== MKK1 proximity labelling with TurboID in wind-treated Arabidopsis thaliana shoots, compared with free TurboID ==

MKK1 is a MAP kinase kinase of Arabidopsis that becomes phosphorylated after touch, and it may relay mechanical signals. Transgenic plants expressing either MKK1 fused to the TurboID biotin ligase or TurboID alone from an estradiol-inducible promoter were grown on biotin-supplemented medium. The plants were exposed to a 4 m/s breeze for 5 min, and their aerial parts were frozen at once. Biotinylated peptides were then enriched with streptavidin, so proteins that lay near the bait are enriched over the background labelled by free TurboID.

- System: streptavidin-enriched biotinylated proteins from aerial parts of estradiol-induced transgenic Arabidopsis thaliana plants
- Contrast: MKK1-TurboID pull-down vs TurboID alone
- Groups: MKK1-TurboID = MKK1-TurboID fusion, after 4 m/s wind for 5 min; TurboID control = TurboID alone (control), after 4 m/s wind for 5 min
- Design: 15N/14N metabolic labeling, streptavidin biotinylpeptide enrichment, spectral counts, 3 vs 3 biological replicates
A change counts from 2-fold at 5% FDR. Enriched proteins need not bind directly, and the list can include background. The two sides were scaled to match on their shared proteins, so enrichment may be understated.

Of 1462 proteins compared, 57 were enriched.

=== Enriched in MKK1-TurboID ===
- PEX14 – Peroxisomal membrane protein PEX14 [Q9FXT6]; 16×, q=0.04
- At2g41900 – Zinc finger CCCH domain-containing protein 30 [P93755]; 14×, q=0.03
- TUBB5 – Tubulin beta-5 chain [P29513]; 14×, q=0.03
- At1g29530 – unknown protein [AT1G29530]; 14×, q=0.02
- SEU – Transcriptional corepressor SEUSS [Q8W234]; 12×, q=0.03
- SGT1B – Protein SGT1 homolog B [Q9SUT5]; 12×, q=0.03
- At2g36480 – ENTH/VHS family protein [AT2G36480]; 11×, q=0.03
- FREE1 – Protein FREE1 [Q9ASS2]; 11×, q=0.01
- KIN14A – Kinesin-like protein KIN-14A [Q9LX99]; 11×, q=0.03
- MRF1 – MA3 DOMAIN-CONTAINING TRANSLATION REGULATORY FACTOR 1 [Q94BR1]; 9.9×, q=0.03
- RAF24 – RAF-like serine/threonine-protein kinase 24 [O64768]; 8.5×, q=0.02
- AED3 – Aspartyl protease AED3 [O04496]; 8.5×, q=0.03
- PPC3-1.2 – Probable protein phosphatase 2C 20 [Q9SIU8]; 7.8×, q=0.04
- BPA1 – Binding partner of ACD11 1 [Q9LFD5]; 7.6×, q=0.02
- At1g27430 – GYF domain-containing protein [AT1G27430]; 7.4×, q=0.04
- AT4G17720.1 – RNA-binding (RRM/RBD/RNP motifs) family protein; 6.7×, q=0.01
- WLIM2B – LIM domain-containing protein WLIM2b [Q9M047]; 6.5×, q=0.04
- At1g56190 – Phosphoglycerate kinase 2, chloroplastic [P50318]; 6.2×, q=0.04
- GER3 – Germin-like protein subfamily 3 member 3 [P94072]; 5.6×, q=0.02
- AGD14 – Probable ADP-ribosylation factor GTPase-activating protein AGD14 [Q8RXE7]; 5.4×, q=0.02
- NUP1 – Nuclear pore complex protein NUP1 [Q9CAF4]; 5.4×, q=0.02
- AT5G40490.1 – RNA-binding (RRM/RBD/RNP motifs) family protein; 5.2×, q=0.02
- FBA6 – Fructose-bisphosphate aldolase 6, cytosolic [Q9SJQ9]; 4.9×, q=0.02
- EIF(ISO)4G1 – Eukaryotic translation initiation factor isoform 4G-1 [Q93ZT6]; 4.3×, q=0.02
- At1g20760 – Calcium-binding EF hand family protein [AT1G20760]; 4.2×, q=0.03
- At2g25970 – KH domain-containing protein [AT2G25970]; 3.9×, q=0.04
- At4g32285 – Probable clathrin assembly protein At4g32285 [Q8S9J8]; 3.7×, q=0.02
- GAD2 – Glutamate decarboxylase 2 [Q42472]; 3.6×, q=0.04
- At4g32960 – unknown protein [AT4G32960]; 3.1×, q=0.03
- PTEN2A – Phosphatidylinositol 3,4,5-trisphosphate 3-phosphatase and protein-tyrosine-phosphatase PTEN2A [Q9LT75]; 3×, q=0.05

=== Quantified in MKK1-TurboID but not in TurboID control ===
- MKK1 – Mitogen-activated protein kinase kinase 1 [Q94A06]; 3/3 replicates
- MPK4 – Mitogen-activated protein kinase 4 [Q39024]; 3/3 replicates
- MEKK1 – Mitogen-activated protein kinase kinase kinase 1 [Q39008]; 3/3 replicates
- At1g02080 – transcription regulators [AT1G02080]; 3/3 replicates
- At1g18660 – zinc finger (C3HC4-type RING finger) family protein [AT1G18660]; 3/3 replicates
- At3g16760 – Tetratricopeptide repeat (TPR)-like superfamily protein [AT3G16760]; 3/3 replicates
- At2g32850 – Protein kinase superfamily protein [AT2G32850]; 3/3 replicates
- At4g28400 – Probable protein phosphatase 2C 58 [Q93YW5]; 3/3 replicates
- KIN2 – Stress-induced protein KIN2 [P31169]; 3/3 replicates
- MPK11 – Mitogen-activated protein kinase 11 [Q9LMM5]; 3/3 replicates
- LTA2 – Dihydrolipoyllysine-residue acetyltransferase component 4 of pyruvate dehydrogenase complex, chloroplastic [Q9SQI8]; 3/3 replicates
- At1g13190 – RNA-binding (RRM/RBD/RNP motifs) family protein [AT1G13190]; 3/3 replicates
- At5g58950 – Protein kinase superfamily protein [AT5G58950]; 3/3 replicates
- VCR – Varicose-related protein [Q9LTT9]; 3/3 replicates
- RBP47B' – Polyadenylate-binding protein RBP47B' [Q8VXZ9]; 3/3 replicates
- At4g39860 – unknown protein [AT4G39860]; 3/3 replicates
- LUH – Transcriptional corepressor LEUNIG_HOMOLOG [O48847]; 3/3 replicates
- At1g15280 – CASC3/Barentsz eIF4AIII binding [AT1G15280]; 3/3 replicates
- SNX2A – Sorting nexin 2A [Q8L5Z7]; 3/3 replicates
- CCT3 – T-complex protein 1 subunit gamma [Q84WV1]; 3/3 replicates
- At2g20550 – HSP40/DnaJ peptide-binding protein [AT2G20550]; 3/3 replicates
- BOB1 – Protein BOBBER 1 [Q9LV09]; 3/3 replicates
- At5g53330 – Ubiquitin-associated/translation elongation factor EF1B protein [AT5G53330]; 3/3 replicates
- At4g13350 – NSP (nuclear shuttle protein)-interacting GTPase [AT4G13350]; 3/3 replicates
- At3g15160 – unknown protein [AT3G15160]; 3/3 replicates
- AGD5 – ADP-ribosylation factor GTPase-activating protein AGD5 [Q9FL69]; 3/3 replicates
- SPR1 – Protein SPIRAL1 [Q9SJW3]; 3/3 replicates

Besides MKK1 itself, the kinase MEKK1 and the MAP kinases MPK4 and MPK11 were detected only with the MKK1 fusion, which fits the known MEKK1–MKK1/MKK2–MPK4 signalling module. The co-chaperone SGT1B is also strongly enriched. Proximity labelling marks neighbours of an overexpressed fusion protein rather than proving direct binding.